## CELE_Y39A1A.20 (Uncharacterized protein) in Caenorhabditis elegans

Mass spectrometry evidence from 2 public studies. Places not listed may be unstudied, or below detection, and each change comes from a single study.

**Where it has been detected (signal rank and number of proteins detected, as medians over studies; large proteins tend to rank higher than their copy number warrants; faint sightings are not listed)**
* young adult [no. 3400 of 5400 (1 study)]

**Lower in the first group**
* UV-B (60 mJ/cm2, 6 h) vs mock treatment, in whole L1 larvae of Caenorhabditis elegans (wild type N2): 2.1x (n=5)
* UV-B (60 mJ/cm2, 6 h) vs mock treatment, in whole L1 larvae of Caenorhabditis elegans lin-52(n771) mutants: 1.9x (n=5)